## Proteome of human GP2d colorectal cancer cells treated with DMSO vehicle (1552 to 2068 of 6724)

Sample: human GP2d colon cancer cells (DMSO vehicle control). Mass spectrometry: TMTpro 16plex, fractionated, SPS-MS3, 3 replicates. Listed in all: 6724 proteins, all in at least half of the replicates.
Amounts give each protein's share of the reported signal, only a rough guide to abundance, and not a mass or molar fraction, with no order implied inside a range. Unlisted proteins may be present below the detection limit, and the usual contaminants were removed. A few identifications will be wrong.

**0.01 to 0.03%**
AARS2 (Alanine--tRNA ligase, mitochondrial); AATF (Protein AATF); ABCD3 (ATP-binding cassette sub-family D member 3); ABHD14B (Putative protein-lysine deacylase ABHD14B); ABRAXAS2 (BRISC complex subunit Abraxas 2); ACOT13 (Acyl-coenzyme A thioesterase 13); ACTR1B (Beta-centractin); ADAM9 (Disintegrin and metalloproteinase domain-containing protein 9); ADD3 (Gamma-adducin); ADGRE5 (Adhesion G protein-coupled receptor E5); ADI1 (Acireductone dioxygenase); AFAP1 (Actin filament-associated protein 1); AGPAT3 (1-acyl-sn-glycerol-3-phosphate acyltransferase gamma); AGPAT5 (1-acyl-sn-glycerol-3-phosphate acyltransferase epsilon); AHCYL1 (S-adenosylhomocysteine hydrolase-like protein 1); AHNAK2 (Protein AHNAK2); AK4 (Adenylate kinase 4, mitochondrial).
ALDH1A1 (Aldehyde dehydrogenase 1A1); ALDOA (Fructose-bisphosphate aldolase A); AMPD2 (AMP deaminase 2); AP1M2 (AP-1 complex subunit mu-2); AP2A2 (AP-2 complex subunit alpha-2); APLP2 (Amyloid beta precursor like protein 2); APOO (MICOS complex subunit MIC26); APP (Amyloid-beta precursor protein); APPL2 (DCC-interacting protein 13-beta); AQR (RNA helicase aquarius); ARF6 (ADP-ribosylation factor 6); ARFGAP1 (ADP-ribosylation factor GTPase-activating protein 1); ARHGAP18 (Rho GTPase-activating protein 18); ARHGDIB (Rho GDP-dissociation inhibitor 2); ARHGEF16 (Rho guanine nucleotide exchange factor 16); ARMC10 (Armadillo repeat-containing protein 10); ARMC8 (Armadillo repeat-containing protein 8).
ARPC4 (Actin-related protein 2/3 complex subunit 4); ARPC5 (Actin-related protein 2/3 complex subunit 5); ARPC5L (Actin-related protein 2/3 complex subunit 5-like protein); ASL (Argininosuccinate lyase); ATAD2 (ATPase family AAA domain-containing protein 2); ATE1 (Arginyl-tRNA--protein transferase 1); ATP2C1 (Calcium-transporting ATPase type 2C member 1); ATP6V0D1 (V-type proton ATPase subunit d 1); ATP6V1A (V-type proton ATPase catalytic subunit A); AURKA (Aurora kinase A); AVL9 (Late secretory pathway protein AVL9 homolog); BCL2L1 (Bcl-2-like protein 1); BLVRA (Biliverdin reductase A); BLVRB (Flavin reductase (NADPH)); BRIX1 (Ribosome biogenesis protein BRX1 homolog); CAMSAP3 (Calmodulin-regulated spectrin-associated protein 3); CAPN2 (Calpain-2 catalytic subunit).
CARS2 (Probable cysteine--tRNA ligase, mitochondrial); CC2D1A (Coiled-coil and C2 domain-containing protein 1A); CCDC134 (Coiled-coil domain-containing protein 134); CCZ1/CCZ1B (Vacuolar fusion protein CCZ1 homolog); CD81 (CD81 antigen); CDC37 (Hsp90 co-chaperone Cdc37); CDC42 (Cell division control protein 42 homolog); CDCP1 (CUB domain-containing protein 1); CDH1 (Cadherin-1); CDK2 (Cyclin-dependent kinase 2); CDK5RAP3 (CDK5 regulatory subunit-associated protein 3); CDKN2AIP (CDKN2A-interacting protein); CEP131 (Centrosomal protein of 131 kDa); CHAMP1 (Chromosome alignment-maintaining phosphoprotein 1); CHMP1B (Charged multivesicular body protein 1b); CHTOP (Chromatin target of PRMT1 protein); CHUK (Inhibitor of nuclear factor kappa-B kinase subunit alpha).
CISD2 (CDGSH iron-sulfur domain-containing protein 2); CLCC1 (Chloride channel CLIC-like protein 1); CLTA (Clathrin light chain A); CMAS (N-acylneuraminate cytidylyltransferase); CNNM4 (Metal transporter CNNM4); CNOT9 (CCR4-NOT transcription complex subunit 9); COG2 (Conserved oligomeric Golgi complex subunit 2); COG3 (Conserved oligomeric Golgi complex subunit 3); CORO7 (Coronin-7); COTL1 (Coactosin-like protein); COX5A (Cytochrome c oxidase subunit 5A, mitochondrial); CPSF1 (Cleavage and polyadenylation specificity factor subunit 1); CPSF7 (Cleavage and polyadenylation specificity factor subunit 7); CPT1A (Carnitine O-palmitoyltransferase 1, liver isoform); CRAT (Carnitine O-acetyltransferase); CRK (Adapter molecule crk); CROCC (Rootletin).
CRYL1 (Lambda-crystallin homolog); CTNNBL1 (Beta-catenin-like protein 1); CTSA (Lysosomal protective protein); CTSC (Dipeptidyl peptidase 1); CUL4A (Cullin-4A); CYFIP1 (Cytoplasmic FMR1-interacting protein 1); DARS2 (Aspartate--tRNA ligase, mitochondrial); DAZAP1 (DAZ-associated protein 1); DCAF1 (DDB1- and CUL4-associated factor 1); DCAF13 (DDB1- and CUL4-associated factor 13); DCK (Deoxycytidine kinase); DCP1A (mRNA-decapping enzyme 1A); DCTN3 (Dynactin subunit 3); DCTN4 (Dynactin subunit 4); DDI2 (Protein DDI1 homolog 2); DDX10 (Probable ATP-dependent RNA helicase DDX10); DDX20 (Probable ATP-dependent RNA helicase DDX20).
DDX39B (Spliceosome RNA helicase DDX39B); DDX54 (ATP-dependent RNA helicase DDX54); DENR (Density-regulated protein); DHODH (Dihydroorotate dehydrogenase (quinone), mitochondrial); DHX36 (ATP-dependent DNA/RNA helicase DHX36); DLG1 (Disks large homolog 1); DLST (Dihydrolipoyllysine-residue succinyltransferase component of 2-oxoglutarate dehydrogenase complex, mitochondrial); DNAJB12 (DnaJ homolog subfamily B member 12); DNAJC16 (DnaJ homolog subfamily C member 16); DOCK1 (Dedicator of cytokinesis protein 1); DPM1 (Dolichol-phosphate mannosyltransferase subunit 1); DRG2 (Developmentally-regulated GTP-binding protein 2); DTYMK (Thymidylate kinase); DUT (Deoxyuridine 5'-triphosphate nucleotidohydrolase, mitochondrial); ECHDC3 (Enoyl-CoA hydratase domain-containing protein 3, mitochondrial); ECI2 (Enoyl-CoA delta isomerase 2); ECT2 (Protein ECT2).
EIF1AX/EIF1AY (Eukaryotic translation initiation factor 1A, X-chromosomal); EIF2B3 (Translation initiation factor eIF2B subunit gamma); EIF3K (Eukaryotic translation initiation factor 3 subunit K); ELAC2 (Zinc phosphodiesterase ELAC protein 2); ELAVL1 (ELAV-like protein 1); EMC7 (Endoplasmic reticulum membrane protein complex subunit 7); EMG1 (Ribosomal RNA small subunit methyltransferase NEP1); ENAH (Protein enabled homolog); ENOPH1 (Enolase-phosphatase E1); EPB41L1 (Band 4.1-like protein 1); EPS8 (Epidermal growth factor receptor kinase substrate 8); ESF1 (ESF1 homolog); ESYT2 (Extended synaptotagmin-2); EVPL (Envoplakin); EXD2 (Exonuclease 3'-5' domain-containing protein 2); EXOC5 (Exocyst complex component 5); EXOC6 (Exocyst complex component 6).
EXOSC9 (Exosome complex component RRP45); F11R (Junctional adhesion molecule A); FAF1 (FAS-associated factor 1); FAHD1 (Oxaloacetate tautomerase FAHD1, mitochondrial); FAM3C (Protein FAM3C); FAM50A (Protein FAM50A); FAM83H (Protein FAM83H); FAM98A (Protein FAM98A); FASTKD5 (FAST kinase domain-containing protein 5, mitochondrial); FIBP (Acidic fibroblast growth factor intracellular-binding protein); FLOT1 (Flotillin-1); FOCAD (Focadhesin); FXN (Frataxin, mitochondrial); FYCO1 (FYVE and coiled-coil domain-containing protein 1); GADD45GIP1 (Large ribosomal subunit protein mL64); GAL3ST2 (Galactose-3-O-sulfotransferase 2); GALM (Galactose mutarotase).
GALNT7 (N-acetylgalactosaminyltransferase 7); GATAD2A (Transcriptional repressor p66-alpha); GCLM (Glutamate--cysteine ligase regulatory subunit); GEMIN4 (Gem-associated protein 4); GINS2 (DNA replication complex GINS protein PSF2); GLA (Alpha-galactosidase A); GMPPA (Mannose-1-phosphate guanylyltransferase regulatory subunit alpha); GMPPB (Mannose-1-phosphate guanylyltransferase catalytic subunit beta); GMPR2 (GMP reductase 2); GNA11 (Guanine nucleotide-binding protein subunit alpha-11); GNAI2 (Guanine nucleotide-binding protein G(i) subunit alpha-2); GOLGA2 (Golgin subfamily A member 2); GOLGA3 (Golgin subfamily A member 3); GPATCH8 (G patch domain-containing protein 8); GPD1L (Glycerol-3-phosphate dehydrogenase 1-like protein); GPKOW (G-patch domain and KOW motifs-containing protein); GPRC5A (Retinoic acid-induced protein 3).
GPX4 (Phospholipid hydroperoxide glutathione peroxidase GPX4); GRWD1 (Glutamate-rich WD repeat-containing protein 1); GSTO1 (Glutathione S-transferase omega-1); GTF2E1 (General transcription factor IIE subunit 1); GTPBP1 (GTP-binding protein 1); GTPBP10 (GTP-binding protein 10); GUF1 (Translation factor GUF1, mitochondrial); GYG1 (Glycogenin-1); HAAO (3-hydroxyanthranilate 3,4-dioxygenase); HARS2 (Histidine--tRNA ligase, mitochondrial); HDAC1 (Histone deacetylase 1); HEATR3 (HEAT repeat-containing protein 3); HEBP2 (Heme-binding protein 2); HERC2 (E3 ubiquitin-protein ligase HERC2); HGS (Hepatocyte growth factor-regulated tyrosine kinase substrate); HIBADH (3-hydroxyisobutyrate dehydrogenase, mitochondrial); HINT2 (Adenosine 5'-monophosphoramidase HINT2).
HMMR (Hyaluronan mediated motility receptor); HNRNPK (Heterogeneous nuclear ribonucleoprotein K); HSF1 (Heat shock factor protein 1); HSPA14 (Heat shock 70 kDa protein 14); HTATSF1 (17S U2 SnRNP complex component HTATSF1); IDI1 (Isopentenyl-diphosphate Delta-isomerase 1); IGF2BP3 (Insulin-like growth factor 2 mRNA-binding protein 3); IK (Protein Red); ILK (Scaffold protein ILK); ILVBL (2-hydroxyacyl-CoA lyase 2); INF2 (Inverted formin-2); INTS1 (Integrator complex subunit 1); INTS3 (Integrator complex subunit 3); IPO11 (Importin-11); IPO4 (Importin-4); IPO8 (Importin-8); IPO9 (Importin-9).
IRF2BP2 (Interferon regulatory factor 2-binding protein 2); ITGA3 (Integrin alpha-3); ITGB6 (Integrin beta-6); ITPRID2 (Protein ITPRID2); JAGN1 (Protein jagunal homolog 1); JAK1 (Tyrosine-protein kinase JAK1); JPT2 (Jupiter microtubule associated homolog 2); KAT8 (Histone acetyltransferase KAT8); KDM1A (Lysine-specific histone demethylase 1A); KDM2A (Lysine-specific demethylase 2A); KDM3B (Lysine-specific demethylase 3B); KGD4 (Alpha-ketoglutarate dehydrogenase component 4); KIF11 (Kinesin-like protein KIF11); KIF15 (Kinesin-like protein KIF15); KIF1C (Kinesin-like protein KIF1C); KLC2 (Kinesin light chain 2); KPNA3 (Importin subunit alpha-4).
LACTB2 (Endoribonuclease LACTB2); LCMT1 (Leucine carboxyl methyltransferase 1); LEMD3 (Inner nuclear membrane protein Man1); LGALS3BP (Galectin-3-binding protein); LIN7C/LIN7A (Protein lin-7 homolog C); LMAN2L (VIP36-like protein); LPCAT2 (Lysophosphatidylcholine acyltransferase 2); LRRC57 (Leucine-rich repeat-containing protein 57); LSG1 (Large subunit GTPase 1 homolog); LTV1 (Protein LTV1 homolog); LYPLA2 (Acyl-protein thioesterase 2); LYRM7 (Complex III assembly factor LYRM7); MACROH2A2 (Core histone macro-H2A.2); MAD1L1 (Mitotic spindle assembly checkpoint protein MAD1); MAN1B1 (Endoplasmic reticulum mannosyl-oligosaccharide 1,2-alpha-mannosidase); MAP2K1 (Dual specificity mitogen-activated protein kinase kinase 1); MAP2K2 (Dual specificity mitogen-activated protein kinase kinase 2).
MAP2K4 (Dual specificity mitogen-activated protein kinase kinase 4); MAP7D2 (MAP7 domain-containing protein 2); MAPK13 (Mitogen-activated protein kinase 13); MARCKSL1 (MARCKS-related protein); MCMBP (Mini-chromosome maintenance complex-binding protein); MED24 (Mediator of RNA polymerase II transcription subunit 24); MEPCE (7SK snRNA methylphosphate capping enzyme); METTL26 (Methyltransferase-like 26); MFN2 (Mitofusin-2); MGMT (Methylated-DNA--protein-cysteine methyltransferase); MGST3 (Glutathione S-transferase 3, mitochondrial); MLX (Max-like protein X); MORC2 (ATPase MORC2); MPHOSPH10 (U3 small nucleolar ribonucleoprotein protein MPP10); MRPL19 (Large ribosomal subunit protein bL19m); MRPL2 (Large ribosomal subunit protein uL2m); MRPL20 (Large ribosomal subunit protein bL20m).
MRPL22 (Large ribosomal subunit protein uL22m); MRPL27 (Large ribosomal subunit protein bL27m); MRPL28 (Large ribosomal subunit protein bL28m); MRPL33 (Large ribosomal subunit protein bL33m); MRPL4 (Large ribosomal subunit protein uL4m); MRPL40 (Large ribosomal subunit protein mL40); MRPL44 (Large ribosomal subunit protein mL44); MRPL45 (Large ribosomal subunit protein mL45); MRPL49 (Large ribosomal subunit protein mL49); MRPS15 (Small ribosomal subunit protein uS15m); MRPS25 (Small ribosomal subunit protein mS25); MRPS35 (Small ribosomal subunit protein mS35); MRPS7 (Small ribosomal subunit protein uS7m); MTA1 (Metastasis-associated protein MTA1); MTHFD2 (Bifunctional methylenetetrahydrofolate dehydrogenase/cyclohydrolase, mitochondrial); MTHFR (Methylenetetrahydrofolate reductase (NADPH)); MUC13 (Mucin-13).
MVD (Diphosphomevalonate decarboxylase); MYL6 (Myosin light polypeptide 6); NAA10 (N-alpha-acetyltransferase 10); NADK2 (NAD kinase 2, mitochondrial); NAPG (Gamma-soluble NSF attachment protein); NAPRT (Nicotinate phosphoribosyltransferase); NCEH1 (Neutral cholesterol ester hydrolase 1); NCK1 (SH2/SH3 adapter protein NCK1); NDUFA10 (NADH dehydrogenase [ubiquinone] 1 alpha subcomplex subunit 10, mitochondrial); NEDD8/MDP1 (Ubiquitin-like protein NEDD8); NELFB (Negative elongation factor B); NEMF (Ribosome quality control complex subunit NEMF); NF1 (Neurofibromin); NFXL1 (NF-X1-type zinc finger protein NFXL1); NIPSNAP1 (Protein NipSnap homolog 1); NIPSNAP3A (Protein NipSnap homolog 3A); NKRF (NF-kappa-B-repressing factor).
NOL8 (Nucleolar protein 8); NOP9 (Nucleolar protein 9); NOSIP (Nitric oxide synthase-interacting protein); NRDC (Nardilysin); NSMCE3 (Non-structural maintenance of chromosomes element 3 homolog); NSUN5 (28S rRNA (cytosine-C(5))-methyltransferase); NUCKS1 (Nuclear ubiquitous casein and cyclin-dependent kinase substrate 1); NUDCD1 (NudC domain-containing protein 1); NUP153 (Nuclear pore complex protein Nup153); NUP37 (Nucleoporin Nup37); NUP62 (Nuclear pore glycoprotein p62); OCLN (Occludin); OPLAH (5-oxoprolinase); OXSR1 (Serine/threonine-protein kinase OSR1); PAK1IP1 (p21-activated protein kinase-interacting protein 1); PAK4 (Serine/threonine-protein kinase PAK 4); PAPOLA (Poly(A) polymerase alpha).
PARN (Poly(A)-specific ribonuclease PARN); PAXBP1 (PAX3- and PAX7-binding protein 1); PCCA (Propionyl-CoA carboxylase alpha chain, mitochondrial); PDCD4 (Programmed cell death protein 4); PDCD6 (Programmed cell death protein 6); PDCL3 (Phosducin-like protein 3); PDIA5 (Protein disulfide-isomerase A5); PDLIM7 (PDZ and LIM domain protein 7); PELP1 (Proline-, glutamic acid- and leucine-rich protein 1); PFKP (ATP-dependent 6-phosphofructokinase, platelet type); PGP (Glycerol-3-phosphate phosphatase); PHF6 (PHD finger protein 6); PHIP (PH-interacting protein); PIK3C3 (Phosphatidylinositol 3-kinase catalytic subunit type 3); PIK3R4 (Phosphoinositide 3-kinase regulatory subunit 4); PIP4P1 (Type 1 phosphatidylinositol 4,5-bisphosphate 4-phosphatase); PITHD1 (PITH domain-containing protein 1).
PITPNA (Phosphatidylinositol transfer protein alpha isoform); PKM (Pyruvate kinase PKM); PLGRKT (Plasminogen receptor (KT)); PLRG1 (Pleiotropic regulator 1); PM20D2 (Xaa-Arg dipeptidase); POGLUT3 (Protein O-glucosyltransferase 3); POLA1 (DNA polymerase alpha catalytic subunit); POLR1E (DNA-directed RNA polymerase I subunit RPA49); POLR1G (DNA-directed RNA polymerase I subunit RPA34); POLR2L (DNA-directed RNA polymerases I, II, and III subunit RPABC5); POP4 (Ribonuclease P protein subunit p29); PPAN (Suppressor of SWI4 1 homolog); PPIL1 (Peptidyl-prolyl cis-trans isomerase-like 1); PPIL3 (Peptidyl-prolyl cis-trans isomerase-like 3); PPL (Periplakin); PPP1R10 (Serine/threonine-protein phosphatase 1 regulatory subunit 10); PPP2R1B (Serine/threonine-protein phosphatase 2A 65 kDa regulatory subunit A beta isoform).
PPP2R5D (Serine/threonine-protein phosphatase 2A 56 kDa regulatory subunit delta isoform); PPP6C (Serine/threonine-protein phosphatase 6 catalytic subunit); PREPL (Prolyl endopeptidase-like); PRKAA1 (5'-AMP-activated protein kinase catalytic subunit alpha-1); PRPF31 (U4/U6 small nuclear ribonucleoprotein Prp31); PRPF40A (Pre-mRNA-processing factor 40 homolog A); PRPF6 (Pre-mRNA-processing factor 6); PRPSAP1 (Phosphoribosyl pyrophosphate synthase-associated protein 1); PRPSAP2 (Phosphoribosyl pyrophosphate synthase-associated protein 2); PRRC1 (Protein PRRC1); PSMB2 (Proteasome subunit beta type-2); PSMB8 (Proteasome subunit beta type-8); PSMD10 (26S proteasome non-ATPase regulatory subunit 10); PSMD14 (26S proteasome non-ATPase regulatory subunit 14); PTER (N-acetyltaurine hydrolase); PTGFRN (Prostaglandin F2 receptor negative regulator); PTPN11 (Tyrosine-protein phosphatase non-receptor type 11).
PUM3 (Pumilio homolog 3); QDPR (Dihydropteridine reductase); QSOX2 (Sulfhydryl oxidase 2); RAB18 (Ras-related protein Rab-18); RAB1A (Ras-related protein Rab-1A); RAB20 (Ras-related protein Rab-20); RAB2A (Ras-related protein Rab-2A); RAB5A (Ras-related protein Rab-5A); RABEP1 (Rab GTPase-binding effector protein 1); RABGAP1 (Rab GTPase-activating protein 1); RABGGTA (Geranylgeranyl transferase type-2 subunit alpha); RAC1/RAC2/RAC3 (Ras-related C3 botulinum toxin substrate 1); RAE1 (mRNA export factor RAE1); RALA (Ras-related protein Ral-A); RARS2 (Probable arginine--tRNA ligase, mitochondrial); RAVER1 (Ribonucleoprotein PTB-binding 1); RBM10 (RNA-binding protein 10).
RBM22 (Pre-mRNA-splicing factor RBM22); RBM27 (RNA-binding protein 27); RBM34 (RNA-binding protein 34); RBM47 (RNA-binding protein 47); RER1 (Protein RER1); RHOC (Rho-related GTP-binding protein RhoC); RIPK1 (Receptor-interacting serine/threonine-protein kinase 1); RNF114 (E3 ubiquitin-protein ligase RNF114); RO60 (RNA-binding protein RO60); RPA3 (Replication protein A 14 kDa subunit); RPP30 (Ribonuclease P protein subunit p30); RPS6KA3 (Ribosomal protein S6 kinase alpha-3); RPS6KA4 (Ribosomal protein S6 kinase alpha-4); RRP7A (Ribosomal RNA-processing protein 7 homolog A); RSU1 (Ras suppressor protein 1); RTCA (RNA 3'-terminal phosphate cyclase); S100A13 (Protein S100-A13).
SAP18 (Histone deacetylase complex subunit SAP18); SCARB1 (Scavenger receptor class B member 1); SCRIB (Protein scribble homolog); SCYL2 (SCY1-like protein 2); SEC11A (Signal peptidase complex catalytic subunit SEC11A); SEC13 (Protein SEC13 homolog); SEC16A (Protein transport protein Sec16A); SEC24B (Protein transport protein Sec24B); SEC24D (Protein transport protein Sec24D); SEH1L (Nucleoporin SEH1); SEPTIN11 (Septin-11); SF3B4 (Splicing factor 3B subunit 4); SF3B6 (Splicing factor 3B subunit 6); SFXN1 (Sideroflexin-1); SH3BGRL3 (SH3 domain-binding glutamic acid-rich-like protein 3); SH3GL1 (Endophilin-A2); SIAE (Sialate O-acetylesterase).
SIN3A (Paired amphipathic helix protein Sin3a); SLC12A7 (Solute carrier family 12 member 7); SLC25A4 (ADP/ATP translocase 1); SLC27A2 (Long-chain fatty acid transport protein 2); SLC4A2 (Anion exchange protein 2); SLC5A1 (Sodium/glucose cotransporter 1); SLC9A1 (Sodium/hydrogen exchanger 1); SLMAP (Sarcolemmal membrane-associated protein); SMARCE1 (SWI/SNF-related matrix-associated actin-dependent regulator of chromatin subfamily E member 1); SNAP29 (Synaptosomal-associated protein 29); SNRNP40 (U5 small nuclear ribonucleoprotein 40 kDa protein); SNRPD2 (Small nuclear ribonucleoprotein Sm D2); SNTB2 (Beta-2-syntrophin); SNX27 (Sorting nexin-27); SPEN (Msx2-interacting protein); SPG7 (Mitochondrial inner membrane m-AAA protease component paraplegin); SPTLC2 (Serine palmitoyltransferase 2).
SQSTM1 (Sequestosome-1); SRM (Spermidine synthase); SRP14 (Signal recognition particle 14 kDa protein); SSH3 (Protein phosphatase Slingshot homolog 3); SSR1 (Translocon-associated protein subunit alpha); SSR3 (Translocon-associated protein subunit gamma); STAM (Signal transducing adapter molecule 1); STIM1 (Stromal interaction molecule 1); STK38L (Serine/threonine-protein kinase 38-like); STOM (Stomatin); STX3 (Syntaxin-3); STX4 (Syntaxin-4); STXBP2 (Syntaxin-binding protein 2); SUMO4/SUMO2/SUMO3 (Small ubiquitin-related modifier 4); TACC3 (Transforming acidic coiled-coil-containing protein 3); TARDBP (TAR DNA-binding protein 43); TBC1D15 (TBC1 domain family member 15).
TBC1D24 (TBC1 domain family member 24); TBC1D9B (TBC1 domain family member 9B); TBCB (Tubulin-folding cofactor B); TCEA1 (Transcription elongation factor A protein 1); TEX10 (Testis-expressed protein 10); TFB2M (Dimethyladenosine transferase 2, mitochondrial); THOC2 (THO complex subunit 2); THUMPD3 (tRNA (guanine(6)-N(2))-methyltransferase THUMP3); TIMM50 (Mitochondrial import inner membrane translocase subunit TIM50); TMED5 (Transmembrane emp24 domain-containing protein 5); TMEM214 (Transmembrane protein 214); TMEM87A (Transmembrane protein 87A); TMPO (Lamina-associated polypeptide 2, isoform alpha); TMX1 (Thioredoxin-related transmembrane protein 1); TOLLIP (Toll-interacting protein); TOR1AIP1 (Torsin-1A-interacting protein 1); TP53I3 (Quinone oxidoreductase PIG3).
TPD52L2 (Tumor protein D54); TPMT (Thiopurine S-methyltransferase); TRIM29 (Tripartite motif-containing protein 29); TRIM32 (E3 ubiquitin-protein ligase TRIM32); TRIP6 (Thyroid receptor-interacting protein 6); TRMU (Mitochondrial tRNA-specific 2-thiouridylase 1); TST (Thiosulfate sulfurtransferase); TUBA4A (Tubulin alpha-4A chain); TUBG1/TUBG2 (Tubulin gamma-1 chain); TUBGCP2 (Gamma-tubulin complex component 2); TXNDC12 (Thioredoxin domain-containing protein 12); TXNL1 (Thioredoxin-like protein 1); U2AF1 (Splicing factor U2AF 35 kDa subunit); U2SURP (U2 snRNP-associated SURP motif-containing protein); UBE2C (Ubiquitin-conjugating enzyme E2 C); UBE2H (Ubiquitin-conjugating enzyme E2 H); UBQLN1 (Ubiquilin-1).
UBXN1 (UBX domain-containing protein 1); UGP2 (UTP--glucose-1-phosphate uridylyltransferase); UHRF1 (E3 ubiquitin-protein ligase UHRF1); URB1 (Nucleolar pre-ribosomal-associated protein 1); URB2 (Unhealthy ribosome biogenesis protein 2 homolog); USP39 (Ubiquitin carboxyl-terminal hydrolase 39); USP8 (Ubiquitin carboxyl-terminal hydrolase 8); UTP11 (Probable U3 small nucleolar RNA-associated protein 11); UTP14A (U3 small nucleolar RNA-associated protein 14 homolog A); UTP4 (U3 small nucleolar RNA-associated protein 4 homolog); VAMP7 (Vesicle-associated membrane protein 7); VAPB (Vesicle-associated membrane protein-associated protein B/C); VBP1 (Prefoldin subunit 3); VPS13A (Intermembrane lipid transfer protein VPS13A); VPS35L (VPS35 endosomal protein-sorting factor-like); VPS4A (Vacuolar protein sorting-associated protein 4A); VPS4B (Vacuolar protein sorting-associated protein 4B).
VTA1 (Vacuolar protein sorting-associated protein VTA1 homolog); WDR11 (WD repeat-containing protein 11); WDR36 (WD repeat-containing protein 36); WDR75 (WD repeat-containing protein 75); XPC (DNA repair protein complementing XP-C cells); XPO4 (Exportin-4); XPOT (Exportin-T); YARS2 (Tyrosine--tRNA ligase, mitochondrial); YKT6 (Synaptobrevin homolog YKT6); YTHDF2 (YTH domain-containing family protein 2); YWHAB (14-3-3 protein beta/alpha); YWHAZ (14-3-3 protein zeta/delta); ZCCHC8 (Zinc finger CCHC domain-containing protein 8); ZNF207 (BUB3-interacting and GLEBS motif-containing protein ZNF207); ZNF326 (DBIRD complex subunit ZNF326); ZNF346 (Zinc finger protein 346); ZZEF1 (Zinc finger ZZ-type and EF-hand domain-containing protein 1).

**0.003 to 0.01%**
ARHGEF7 (Rho guanine nucleotide exchange factor 7); CYB5A (Cytochrome b5); DIAPH2 (Protein diaphanous homolog 2); EPB41L4B (Band 4.1-like protein 4B); PFDN1 (Prefoldin subunit 1); ZC3H18 (Zinc finger CCCH domain-containing protein 18); ZNG1A/ZNG1B/ZNG1E/… (Zinc-regulated GTPase metalloprotein activator 1A).